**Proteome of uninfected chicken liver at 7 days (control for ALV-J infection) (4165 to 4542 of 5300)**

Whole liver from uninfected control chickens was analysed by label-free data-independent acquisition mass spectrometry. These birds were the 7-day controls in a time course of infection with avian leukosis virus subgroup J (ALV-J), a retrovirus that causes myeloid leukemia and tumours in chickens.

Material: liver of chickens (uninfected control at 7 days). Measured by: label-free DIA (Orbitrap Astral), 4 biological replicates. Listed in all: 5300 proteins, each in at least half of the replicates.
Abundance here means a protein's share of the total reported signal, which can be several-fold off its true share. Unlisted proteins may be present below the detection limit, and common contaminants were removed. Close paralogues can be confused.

| Rank | Gene | Name | Abundance (ppm) |
| --- | --- | --- | --- |
| 4165 | ATP5SL | Distal membrane arm assembly component 2 | 16 |
| 4166 | ABR | Active breakpoint cluster region-related protein | 16 |
| 4167 | IMPAD1 | Golgi-resident adenosine 3',5'-bisphosphate 3'-phosphatase | 16 |
| 4168 | FOLH1 | Folate hydrolase 1 | 16 |
| 4169 | IPO11 | Importin 11 | 16 |
| 4170 | LOC101750889 | LRRCT domain-containing protein | 16 |
| 4171 | ISCA1 | Iron-sulfur cluster assembly 1 homolog, mitochondrial | 16 |
| 4172 | ITM2A | Integral membrane protein 2 | 16 |
| 4173 | GTPBP1 | GTP-binding protein 1 | 16 |
| 4174 | KIAA1217 | KIAA1217 | 16 |
| 4175 | ASL2 | Argininosuccinate lyase | 16 |
| 4176 | RBBP5 | RB binding protein 5, histone lysine methyltransferase complex subunit | 16 |
| 4177 | PROS1 | Vitamin K-dependent protein S | 16 |
| 4178 | HMGCR | 3-hydroxy-3-methylglutaryl coenzyme A reductase | 16 |
| 4179 | BCAS3 | BCAS3 microtubule associated cell migration factor | 16 |
| 4180 | GOLPH3 | Uncharacterized protein | 16 |
| 4181 | ITPK1 | Inositol-tetrakisphosphate 1-kinase | 16 |
| 4182 | CPSF7 | Cleavage and polyadenylation specific factor 7 | 16 |
| 4183 | CCDC6 | Coiled-coil domain containing 6 | 16 |
| 4184 | FPGS | tetrahydrofolate synthase | 16 |
| 4185 | ABCA1 | ATP-binding cassette, sub-family A (ABC1), member 1 | 16 |
| 4186 | COMMD2 | COMM domain containing 2 | 16 |
| 4187 | PAK1IP1 | p21-activated protein kinase-interacting protein 1-like | 16 |
| 4188 | PATJ | PATJ crumbs cell polarity complex component | 16 |
| 4189 | SCAF4 | SR-related CTD associated factor 4 | 16 |
| 4190 | MAGI1 | Membrane associated guanylate kinase, WW and PDZ domain containing 1 | 16 |
| 4191 | TCEB3 | Elongin-A | 16 |
| 4192 | UHRF2 | E3 ubiquitin-protein ligase UHRF | 16 |
| 4193 | FUK | Fucose kinase | 16 |
| 4194 | CA4 | Carbonic anhydrase 4 | 16 |
| 4195 | PANK2 | Pantothenate kinase 2 | 16 |
| 4196 | DGKQ | Diacylglycerol kinase | 16 |
| 4197 | TRIM28 | Tripartite motif containing 28 | 16 |
| 4198 | CA9 | Carbonic anhydrase | 16 |
| 4199 | PALM2AKAP2 | PALM2-AKAP2 fusion | 16 |
| 4200 | LOC121108916 | PLOD1-3-like GT domain-containing protein | 16 |
| 4201 | R3HCC1 | R3H domain and coiled-coil containing 1 | 16 |
| 4202 | GTPBP10 | GTP-binding protein 10 | 16 |
| 4203 | MNAT1 | CDK-activating kinase assembly factor MAT1 | 16 |
| 4204 | A0A8V0X772 | General transcription factor IIH subunit 4 | 16 |
| 4205 | RASA4B | RAS p21 protein activator 4B | 16 |
| 4206 | PDE4DIP | Phosphodiesterase 4D interacting protein | 16 |
| 4207 | NGEF | Neuronal guanine nucleotide exchange factor | 16 |
| 4208 | C8A | Complement C8 alpha chain | 16 |
| 4209 | ALG14 | UDP-N-acetylglucosamine transferase subunit ALG14 | 16 |
| 4210 | KIF2A | Kinesin-like protein KIF2A | 16 |
| 4211 | FAM96A | Family with sequence similarity 96, member A | 16 |
| 4212 | RBM45 | RNA binding motif protein 45 | 16 |
| 4213 | PDE6D | Retinal rod rhodopsin-sensitive cGMP 3',5'-cyclic phosphodiesterase subunit delta | 16 |
| 4214 | DAB2IP | DAB2 interacting protein | 16 |
| 4215 | LOC107051846 | Insulin receptor substrate 1 | 16 |
| 4216 | RINT1 | RAD50 interactor 1 | 16 |
| 4217 | C8G | Complement C8 gamma chain | 16 |
| 4218 | METTL13 | Methyltransferase 13, eEF1A lysine and N-terminal methyltransferase | 16 |
| 4219 | EEF2K | Eukaryotic elongation factor 2 kinase | 16 |
| 4220 | ARMC6 | Armadillo repeat containing 6 | 16 |
| 4221 | AKAP8L | A-kinase anchoring protein 8 like | 16 |
| 4222 | KDM2A | Lysine demethylase 2A | 16 |
| 4223 | FGD3 | FYVE, RhoGEF and PH domain containing 3 | 16 |
| 4224 | ARHGEF11 | Rho guanine nucleotide exchange factor 11 | 16 |
| 4225 | DUS2 | Dihydrouridine synthase 2 | 16 |
| 4226 | NEBL | Nebulette | 16 |
| 4227 | PIKFYVE | 1-phosphatidylinositol-3-phosphate 5-kinase | 16 |
| 4228 | MSH2 | DNA mismatch repair protein | 16 |
| 4229 | NR2F6 | Nuclear receptor subfamily 2 group F member 6 | 16 |
| 4230 | BAG5 | BAG family molecular chaperone regulator 5 | 16 |
| 4231 | SYNE3 | Spectrin repeat containing nuclear envelope family member 3 | 16 |
| 4232 | RAF1 | RAF proto-oncogene serine/threonine-protein kinase | 16 |
| 4233 | YY2 | YY2 transcription factor | 16 |
| 4234 | SLC40A1 | Solute carrier family 40 member | 16 |
| 4235 | CLMN | Calmin | 15 |
| 4236 | FARS2 | phenylalanine--tRNA ligase | 15 |
| 4237 | TRANK1 | Tetratricopeptide repeat and ankyrin repeat containing 1 | 15 |
| 4238 | CDH17 | Cadherin 17 | 15 |
| 4239 | PDCD2 | Programmed cell death 2 | 15 |
| 4240 | C18orf32 | CR032 protein | 15 |
| 4241 | CDC23 | Cell division cycle 23 | 15 |
| 4242 | DNAJB12 | DnaJ heat shock protein family (Hsp40) member B12 | 15 |
| 4243 | MYCBP2 | RCR-type E3 ubiquitin transferase | 15 |
| 4244 | ISG12(2) | Interferon alpha inducible protein 6 | 15 |
| 4245 | TBC1D10A | TBC1 domain family member 10A | 15 |
| 4246 | DDX54 | RNA helicase | 15 |
| 4247 | EPS8 | Epidermal growth factor receptor pathway substrate 8 | 15 |
| 4248 | ANAPC7 | Anaphase promoting complex subunit 7 | 15 |
| 4249 | MAP4K4 | non-specific serine/threonine protein kinase | 15 |
| 4250 | HSPA12A | Heat shock protein family A (Hsp70) member 12A | 15 |
| 4251 | ARHGAP25 | Rho GTPase activating protein 25 | 15 |
| 4252 | DNAJB2 | DnaJ heat shock protein family (Hsp40) member B2 | 15 |
| 4253 | RABGGTB | Geranylgeranyl transferase type-2 subunit beta | 15 |
| 4254 | MCM3AP | Minichromosome maintenance complex component 3 associated protein | 15 |
| 4255 | EXOSC5 | Exosome component 5 | 15 |
| 4256 | MTMR1 | phosphatidylinositol-3,5-bisphosphate 3-phosphatase | 15 |
| 4257 | YIPF3 | Protein YIPF3 | 15 |
| 4258 | LRRC8A | Leucine rich repeat containing 8 VRAC subunit A | 15 |
| 4259 | EI24 | EI24, autophagy associated transmembrane protein | 15 |
| 4260 | UTP25 | U3 small nucleolar RNA-associated protein 25 homolog | 15 |
| 4261 | CNOT7 | CCR4-NOT transcription complex subunit 7 | 15 |
| 4262 | SLC30A9 | Proton-coupled zinc antiporter SLC30A9, mitochondrial | 15 |
| 4263 | DCAF13 | DDB1- and CUL4-associated factor 13 | 15 |
| 4264 | SELENOM | Selenoprotein M | 15 |
| 4265 | WTAP | Pre-mRNA-splicing regulator WTAP | 15 |
| 4266 | EBNA1BP2 | EBNA1 binding protein 2 | 15 |
| 4267 | NOL11 | Nucleolar protein 11 | 15 |
| 4268 | BEND5 | BEN domain containing 5 | 15 |
| 4269 | LOC107050775 | EPS8 like 3 | 15 |
| 4270 | DCAF11 | DDB1 and CUL4 associated factor 11 | 15 |
| 4271 | SLC5A3 | Solute carrier family 5 member 3 | 15 |
| 4272 | CDH5 | Cadherin-5 | 15 |
| 4273 | GVINP1 | VLIG-type G domain-containing protein | 15 |
| 4274 | URB2 | URB2 ribosome biogenesis homolog | 15 |
| 4275 | DDC | Aromatic-L-amino-acid decarboxylase | 15 |
| 4276 | ITGAD | VWFA domain-containing protein | 15 |
| 4277 | CECR1 | adenosine deaminase | 15 |
| 4278 | ELMO1 | Engulfment and cell motility 1 | 15 |
| 4279 | UPF3B | UPF3B regulator of nonsense mediated mRNA decay | 15 |
| 4280 | SDF2 | Stromal cell derived factor 2 | 15 |
| 4281 | DYRK1A | Dual specificity tyrosine-phosphorylation-regulated kinase 1A | 15 |
| 4282 | SBNO1 | Protein strawberry notch homolog 1 | 15 |
| 4283 | AATF | Protein AATF | 15 |
| 4284 | TAOK3 | Serine/threonine-protein kinase TAO3 | 15 |
| 4285 | PDLIM4 | PDZ and LIM domain protein 4 | 15 |
| 4286 | LOC121106446 | RING-type E3 ubiquitin transferase | 15 |
| 4287 | AMY1A | Alpha-amylase | 15 |
| 4288 | ACOT7 | Acyl-CoA thioesterase 7 | 15 |
| 4289 | LOC424748 | Coagulation factor IX | 15 |
| 4290 | MTRF1 | Mitochondrial translation release factor 1 | 15 |
| 4291 | BECN1 | Beclin-1 | 15 |
| 4292 | FMNL2 | Formin like 2 | 15 |
| 4293 | AHCTF1 | AT-hook containing transcription factor 1 | 15 |
| 4294 | WDR59 | GATOR2 complex protein WDR59 | 15 |
| 4295 | OMA1 | Metalloendopeptidase OMA1, mitochondrial | 15 |
| 4296 | B3GALT6 | Hexosyltransferase | 15 |
| 4297 | PPP3R1 | Protein phosphatase 3 regulatory subunit B, alpha | 15 |
| 4298 | TRMT61B | tRNA (adenine(58)-N(1))-methyltransferase | 15 |
| 4299 | DENND2B | DENN domain containing 2B | 15 |
| 4300 | FAM169B | Uncharacterized protein | 15 |
| 4301 | ZMIZ1 | Zinc finger MIZ-type containing 1 | 15 |
| 4302 | TRAF6 | TNF receptor-associated factor | 15 |
| 4303 | CSTF1 | Cleavage stimulation factor 50 kDa subunit | 15 |
| 4304 | GZMA | Granzyme A | 15 |
| 4305 | MAD2L1 | MAD2 mitotic arrest deficient-like 1 (yeast) | 15 |
| 4306 | RARS2 | arginine--tRNA ligase | 15 |
| 4307 | REXO2 | RNA exonuclease 2 | 15 |
| 4308 | PDLIM3 | PDZ and LIM domain protein 3 | 15 |
| 4309 | TXNDC11 | Thioredoxin domain containing 11 | 15 |
| 4310 | UTP20 | UTP20 small subunit processome component | 15 |
| 4311 | GDPD5 | Glycerophosphodiester phosphodiesterase domain-containing protein 5 | 15 |
| 4312 | FABP3 | Fatty acid-binding protein, heart | 14 |
| 4313 | INTS7 | Integrator complex subunit 7 | 14 |
| 4314 | FTSJ1 | Putative tRNA (cytidine(32)/guanosine(34)-2'-O)-methyltransferase | 14 |
| 4315 | HYPK | Huntingtin interacting protein K | 14 |
| 4316 | NDC1 | Nucleoporin NDC1 | 14 |
| 4317 | ZCCHC11 | Terminal uridylyl transferase 4 | 14 |
| 4318 | DHX8 | RNA helicase | 14 |
| 4319 | LOC107049895 | LETM1 domain containing 1 | 14 |
| 4320 | LOC107050964 | Ferredoxin-2, mitochondrial | 14 |
| 4321 | TTC27 | Tetratricopeptide repeat protein 27 | 14 |
| 4322 | ADAP1 | ArfGAP with dual PH domains 1 | 14 |
| 4323 | YRDC | Threonylcarbamoyl-AMP synthase | 14 |
| 4324 | NFKB2 | Nuclear factor NF-kappa-B p100 subunit | 14 |
| 4325 | RSRC1 | Arginine and serine rich coiled-coil 1 | 14 |
| 4326 | LMCD1 | LIM and cysteine rich domains 1 | 14 |
| 4327 | LOC101749352 | Maestro heat like repeat family member 1 | 14 |
| 4328 | CNOT6L | poly(A)-specific ribonuclease | 14 |
| 4329 | ANKS1A | Ankyrin repeat and sterile alpha motif domain containing 1A | 14 |
| 4330 | ARHGAP45 | Rho GTPase activating protein 45 | 14 |
| 4331 | DPH6 | Diphthine--ammonia ligase | 14 |
| 4332 | PDDC1 | Glutamine amidotransferase-like class 1 domain-containing protein 1 | 14 |
| 4333 | SYNPO | Synaptopodin | 14 |
| 4334 | A0A8V0ZF08 | Poly [ADP-ribose] polymerase | 14 |
| 4335 | GID8 | Glucose-induced degradation protein 8 homolog | 14 |
| 4336 | GPALPP1 | GPALPP motifs containing 1 | 14 |
| 4337 | MCU | Calcium uniporter protein | 14 |
| 4338 | TMPPE | Transmembrane protein with metallophosphoesterase domain | 14 |
| 4339 | MED28 | Mediator of RNA polymerase II transcription subunit 28 | 14 |
| 4340 | MAK16 | Protein MAK16 homolog | 14 |
| 4341 | UBE3C | HECT-type E3 ubiquitin transferase | 14 |
| 4342 | ARMH3 | Armadillo like helical domain containing 3 | 14 |
| 4343 | TOR1B | Torsin family 1 member B | 14 |
| 4344 | A0A8V0XEJ0 | Ig-like domain-containing protein | 14 |
| 4345 | TRADD | Tumor necrosis factor receptor type 1-associated DEATH domain protein | 14 |
| 4346 | DIDO1 | Death inducer-obliterator 1 | 14 |
| 4347 | PLSCR1 | Phospholipid scramblase | 14 |
| 4348 | ADCK1 | AarF domain-containing protein kinase 1 | 14 |
| 4349 | PLA2G7 | Platelet-activating factor acetylhydrolase | 14 |
| 4350 | TSSC4 | U5 small nuclear ribonucleoprotein TSSC4 | 14 |
| 4351 | TMEM2 | hyaluronoglucosaminidase | 14 |
| 4352 | IRS4 | Insulin receptor substrate 4 | 14 |
| 4353 | FXN | Frataxin, mitochondrial | 14 |
| 4354 | RFK | riboflavin kinase | 14 |
| 4355 | ALDH3B2 | Aldehyde dehydrogenase | 14 |
| 4356 | LIPI | Lipase domain-containing protein | 14 |
| 4357 | TRAPPC9 | Trafficking protein particle complex subunit 9 | 14 |
| 4358 | IKBKG | NF-kappa-B essential modulator NEMO CC2-LZ domain-containing protein | 14 |
| 4359 | STX16 | Syntaxin 16 | 14 |
| 4360 | KDM1A | Lysine-specific histone demethylase | 14 |
| 4361 | GIPC2 | GIPC PDZ domain containing family member 2 | 14 |
| 4362 | RNF170 | E3 ubiquitin-protein ligase RNF170 | 14 |
| 4363 | CCNDBP1 | Cyclin D1 binding protein 1 | 14 |
| 4364 | BMS1 | BMS1, ribosome biosis factor | 14 |
| 4365 | TRMT10A | tRNA methyltransferase 10 homolog A | 14 |
| 4366 | PLA2G4A | Cytosolic phospholipase A2 | 14 |
| 4367 | IKBKAP | Elongator complex protein 1 | 14 |
| 4368 | MED1 | Mediator of RNA polymerase II transcription subunit 1 | 14 |
| 4369 | PPP1R3B | Protein phosphatase 1 regulatory subunit 3B | 14 |
| 4370 | OXNAD1 | Oxidoreductase NAD-binding domain-containing protein 1 | 14 |
| 4371 | PIK3R4 | non-specific serine/threonine protein kinase | 14 |
| 4372 | ZFAND6 | AN1-type zinc finger protein 6 | 14 |
| 4373 | MOGAT1 | Acyltransferase | 14 |
| 4374 | CCDC124 | Coiled-coil domain containing 124 | 14 |
| 4375 | PLXND1 | Plexin D1 | 14 |
| 4376 | MCTP1 | Multiple C2 and transmembrane domain containing 1 | 14 |
| 4377 | PTPRA | protein-tyrosine-phosphatase | 14 |
| 4378 | COL4A3BP | Ceramide transfer protein | 14 |
| 4379 | HN1 | Hematological and neurological expressed 1 | 14 |
| 4380 | AHCYL2 | Adenosylhomocysteinase like 2 | 14 |
| 4381 | CD44 | CD44 antigen | 14 |
| 4382 | AIDA | Axin interactor, dorsalization associated | 14 |
| 4383 | STAT2 | Signal transducer and activator of transcription | 14 |
| 4384 | PTPRG | Receptor-type tyrosine-protein phosphatase gamma | 14 |
| 4385 | DCP1A | 5'-(N(7)-methylguanosine 5'-triphospho)-[mRNA] hydrolase | 14 |
| 4386 | MORC4 | MORC family CW-type zinc finger 4 | 14 |
| 4387 | NCBP2 | Nuclear cap-binding protein subunit 2 | 14 |
| 4388 | KIAA2013 | KIAA2013 | 14 |
| 4389 | MVB12A | Multivesicular body subunit 12A | 14 |
| 4390 | ALS2 | Alsin Rho guanine nucleotide exchange factor ALS2 | 14 |
| 4391 | FAM126B | Family with sequence similarity 126 member B | 14 |
| 4392 | ZC3H4 | Zinc finger CCCH-type containing 4 | 14 |
| 4393 | CNOT4 | CCR4-NOT transcription complex subunit 4 | 14 |
| 4394 | ARMC8 | Armadillo repeat-containing protein 8 | 14 |
| 4395 | GEMIN2 | Gem-associated protein 2 | 14 |
| 4396 | GFRA1 | GDNF family receptor alpha-1 | 14 |
| 4397 | VPS11 | Vacuolar protein sorting-associated protein 11 homolog | 14 |
| 4398 | MAP1LC3A | Microtubule associated protein 1 light chain 3 alpha | 14 |
| 4399 | ELMO3 | Engulfment and cell motility 3 | 14 |
| 4400 | OTUD6B | Deubiquitinase OTUD6B | 14 |
| 4401 | SHROOM1 | ASD2 domain-containing protein | 14 |
| 4402 | CYBC1 | Essential for reactive oxygen species protein | 14 |
| 4403 | NDST2 | [heparan sulfate]-glucosamine N-sulfotransferase | 14 |
| 4404 | INTS1 | Integrator complex subunit 1 | 14 |
| 4405 | LYRM1 | LYR motif containing 1 | 14 |
| 4406 | COMMD7 | COMM domain containing 7 | 14 |
| 4407 | NMRAL1 | NmrA-like family domain-containing protein 1 | 14 |
| 4408 | CARNMT1 | Carnosine N-methyltransferase | 14 |
| 4409 | SHOC2 | Leucine-rich repeat protein SHOC-2 | 14 |
| 4410 | PPP2R5D | Serine/threonine protein phosphatase 2A regulatory subunit | 13 |
| 4411 | FRMD8 | FERM domain-containing protein 8 | 13 |
| 4412 | UTP18 | UTP18 small subunit processome component | 13 |
| 4413 | FAM107B | Family with sequence similarity 107 member B | 13 |
| 4414 | TM9SF2L | Transmembrane 9 superfamily member | 13 |
| 4415 | SH3BP4 | SH3 domain binding protein 4 | 13 |
| 4416 | UCKL1 | Uridine-cytidine kinase | 13 |
| 4417 | TMEM65 | Transmembrane protein 65 | 13 |
| 4418 | TDRD3 | Tudor domain-containing protein 3 | 13 |
| 4419 | HAT1 | Histone acetyltransferase type B catalytic subunit | 13 |
| 4420 | MTERF4 | Mitochondrial transcription termination factor 4 | 13 |
| 4421 | DUS3L | tRNA-dihydrouridine(47) synthase | 13 |
| 4422 | MMRN2 | Multimerin 2 | 13 |
| 4423 | MOB3A | MOB kinase activator 3A | 13 |
| 4424 | DTD1 | D-aminoacyl-tRNA deacylase | 13 |
| 4425 | RPL7L1 | Ribosomal protein L7 like 1 | 13 |
| 4426 | AKAP9 | A-kinase anchoring protein 9 | 13 |
| 4427 | DNAJC25 | DnaJ homolog subfamily C member 25 | 13 |
| 4428 | NCF2 | Neutrophil cytosolic factor 2 | 13 |
| 4429 | ARID1A | AT-rich interaction domain 1A | 13 |
| 4430 | MRE11 | Double-strand break repair protein MRE11 | 13 |
| 4431 | PM20D2 | Peptidase M20 domain-containing protein 2 | 13 |
| 4432 | TCP11X2 | T-complex 11 family, X-linked 2 | 13 |
| 4433 | PTPRJ | Receptor-type tyrosine-protein phosphatase eta | 13 |
| 4434 | ZC3H7A | Zinc finger CCCH-type containing 7A | 13 |
| 4435 | ANKRD16 | Ankyrin repeat domain 16 | 13 |
| 4436 | MAP7 | Ensconsin | 13 |
| 4437 | CARD8 | Ubiquitin-like domain-containing protein | 13 |
| 4438 | SDF4 | 45 kDa calcium-binding protein | 13 |
| 4439 | PI4K2A | Phosphatidylinositol 4-kinase type 2 | 13 |
| 4440 | NOC3L | Nucleolar complex protein 3 homolog | 13 |
| 4441 | CFAP20 | Cilia- and flagella-associated protein 20 | 13 |
| 4442 | FTSJ3 | pre-rRNA 2'-O-ribose RNA methyltransferase FTSJ3 | 13 |
| 4443 | STX2 | Syntaxin 2 | 13 |
| 4444 | NR2C2AP | Nuclear receptor 2C2 associated protein | 13 |
| 4445 | TRIOBP | PH domain-containing protein | 13 |
| 4446 | RAB11FIP1 | RAB11 family interacting protein 1 | 13 |
| 4447 | USP38 | Ubiquitin specific peptidase 38 | 13 |
| 4448 | ENDOUL | Uridylate-specific endoribonuclease | 13 |
| 4449 | TRMT2A | tRNA (uracil(54)-C(5))-methyltransferase | 13 |
| 4450 | ARFGEF1 | ADP ribosylation factor guanine nucleotide exchange factor 1 | 13 |
| 4451 | NUP54 | Nucleoporin 54 | 13 |
| 4452 | LOC121108220 | Mothers against decapentaplegic homolog | 13 |
| 4453 | OSBPL2 | Oxysterol-binding protein | 13 |
| 4454 | NOP14 | NOP14 nucleolar protein | 13 |
| 4455 | IMP3 | IMP U3 small nucleolar ribonucleoprotein 3 | 13 |
| 4456 | RIOX1 | Ribosomal oxygenase 1 | 13 |
| 4457 | DCAF7 | DDB1 and CUL4 associated factor 7 | 13 |
| 4458 | UBE2G2 | E2 ubiquitin-conjugating enzyme | 13 |
| 4459 | TRIM14 | Tripartite motif containing 14 | 13 |
| 4460 | INPP5D | phosphatidylinositol-3,4,5-trisphosphate 5-phosphatase | 13 |
| 4461 | HSP90AB1 | Heat shock cognate protein HSP 90-beta | 13 |
| 4462 | TAF9 | Transcription initiation factor TFIID subunit 9 | 13 |
| 4463 | ENPP1 | Ectonucleotide pyrophosphatase/phosphodiesterase 1 | 13 |
| 4464 | TRIP4 | Thyroid hormone receptor interactor 4 | 13 |
| 4465 | ZNF512 | Zinc finger protein 512 | 13 |
| 4466 | CYGB | superoxide dismutase | 13 |
| 4467 | PTP4A3 | Protein tyrosine phosphatase 4A3 | 13 |
| 4468 | SCN4A | Sodium channel protein | 13 |
| 4469 | SPTLC2 | Serine palmitoyltransferase long chain base subunit 2 | 13 |
| 4470 | GALC | Galactocerebrosidase | 13 |
| 4471 | DIMT1 | rRNA adenine N(6)-methyltransferase | 13 |
| 4472 | IRF8 | Interferon regulatory factor 8 | 13 |
| 4473 | CSRP2 | Cysteine and glycine-rich protein 2 | 13 |
| 4474 | ALDH1A3 | Aldehyde dehydrogenase 1 family member A3 | 13 |
| 4475 | UNC119B | Unc-119 lipid binding chaperone B | 13 |
| 4476 | MCRIP2 | MAPK regulated corepressor interacting protein 2 | 13 |
| 4477 | USP8 | ubiquitinyl hydrolase 1 | 13 |
| 4478 | EXOC6 | Exocyst complex component | 13 |
| 4479 | TMF1 | TATA element modulatory factor 1 | 13 |
| 4480 | HDDC2 | 5'-deoxynucleotidase HDDC2 | 13 |
| 4481 | LLPH | Protein LLP homolog | 13 |
| 4482 | MTUS1 | Microtubule associated scaffold protein 1 | 13 |
| 4483 | ANO10 | Anoctamin | 13 |
| 4484 | F1P137 | Methionine--tRNA ligase, mitochondrial | 13 |
| 4485 | PACSIN3 | Protein kinase C and casein kinase substrate in neurons 3 | 13 |
| 4486 | USH2A | Usherin | 13 |
| 4487 | SLC23A1 | Solute carrier family 23 member 1 | 13 |
| 4488 | PNO1 | RNA-binding protein PNO1 | 13 |
| 4489 | IGFALS | Insulin like growth factor binding protein acid labile subunit | 13 |
| 4490 | URB1 | URB1 ribosome biogenesis homolog | 13 |
| 4491 | PLA2G15 | Lysosomal phospholipase A and acyltransferase | 13 |
| 4492 | VAMP4 | Vesicle associated membrane protein 4 | 13 |
| 4493 | UTP14A | U3 small nucleolar RNA-associated protein 14 homolog A | 13 |
| 4494 | ARFRP1 | ADP-ribosylation factor-related protein 1 | 13 |
| 4495 | GLMP | Glycosylated lysosomal membrane protein | 13 |
| 4496 | LOC101751687 | SHANK associated RH domain interactor | 13 |
| 4497 | THOC3 | THO complex 3 | 13 |
| 4498 | CANT1 | Calcium activated nucleotidase 1 | 12 |
| 4499 | SIRT1 | Sirtuin 1 | 12 |
| 4500 | MYO18B | Myosin XVIIIB | 12 |
| 4501 | GFRA3 | GDNF family receptor alpha 3 | 12 |
| 4502 | C2CD5 | C2 calcium dependent domain containing 5 | 12 |
| 4503 | HOOK1 | Protein Hook homolog 1 | 12 |
| 4504 | LGALSL | Galectin-related protein | 12 |
| 4505 | SLC9A6 | Sodium/hydrogen exchanger | 12 |
| 4506 | RFT1 | Protein RFT1 homolog | 12 |
| 4507 | IRAK4 | Interleukin-1 receptor-associated kinase 4 | 12 |
| 4508 | SPEN | Spen family transcriptional repressor | 12 |
| 4509 | FAM3C | Protein FAM3C | 12 |
| 4510 | LOC100857859 | Neuroguidin | 12 |
| 4511 | LOC424740 | Uncharacterized protein | 12 |
| 4512 | CRMP1B | Collapsin response mediator protein 1 | 12 |
| 4513 | ARID1B | AT-rich interaction domain 1B | 12 |
| 4514 | ZFR2 | Zinc finger RNA-binding protein | 12 |
| 4515 | RFC4 | Replication factor C subunit 4 | 12 |
| 4516 | POLG | DNA polymerase subunit gamma-1 | 12 |
| 4517 | VIPAS39 | Spermatogenesis-defective protein 39 homolog | 12 |
| 4518 | AAMP | Angio associated migratory cell protein | 12 |
| 4519 | F13A1 | Coagulation factor XIII A chain | 12 |
| 4520 | NAA30 | N-alpha-acetyltransferase 30, NatC catalytic subunit | 12 |
| 4521 | SPHK1 | Sphingosine kinase 1 | 12 |
| 4522 | TSC2 | TSC complex subunit 2 | 12 |
| 4523 | FMNL1 | Formin like 1 | 12 |
| 4524 | DMXL1 | Dmx like 1 | 12 |
| 4525 | FBH1 | F-box DNA helicase 1 | 12 |
| 4526 | POLG2 | DNA polymerase gamma 2, accessory subunit | 12 |
| 4527 | A0A8V0XCF9 | Scavenger receptor cysteine-rich domain-containing protein DMBT1 | 12 |
| 4528 | DGKA | Diacylglycerol kinase | 12 |
| 4529 | TAB1 | TGF-beta activated kinase 1 (MAP3K7) binding protein 1 | 12 |
| 4530 | TROVE2 | Ro60, Y RNA binding protein | 12 |
| 4531 | TOP2A | DNA topoisomerase 2-alpha | 12 |
| 4532 | ATP9B | Phospholipid-transporting ATPase | 12 |
| 4533 | BAK1 | BCL2 antagonist/killer 1 | 12 |
| 4534 | TJP3 | Tight junction protein 3 | 12 |
| 4535 | MMR1L4 | Macrophage mannose receptor 1-like 4 | 12 |
| 4536 | VCPIP1 | ubiquitinyl hydrolase 1 | 12 |
| 4537 | TGM4 | Transglutaminase 4 | 12 |
| 4538 | PPP4R3B | Serine/threonine-protein phosphatase 4 regulatory subunit 3-like central domain-containing protein | 12 |
| 4539 | WDR45 | WD repeat domain phosphoinositide-interacting protein 4 | 12 |
| 4540 | WDR75 | WD repeat domain 75 | 12 |
| 4541 | A0A8V1A821 | AIG1-type G domain-containing protein | 12 |
| 4542 | NBN | Nibrin | 12 |